hisS (Histidine--tRNA ligase) in Rhizobium favelukesii

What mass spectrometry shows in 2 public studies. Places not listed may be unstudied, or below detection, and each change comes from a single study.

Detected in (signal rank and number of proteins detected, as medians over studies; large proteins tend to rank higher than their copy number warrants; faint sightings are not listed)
  cultured cells	#640 of 3300 (1 study)

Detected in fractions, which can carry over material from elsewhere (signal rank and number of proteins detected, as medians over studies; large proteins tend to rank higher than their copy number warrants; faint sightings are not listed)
  cultured cells, cytosol	#320 of 1800 (1 study)
  cultured cells, membranes	#710 of 2800 (1 study)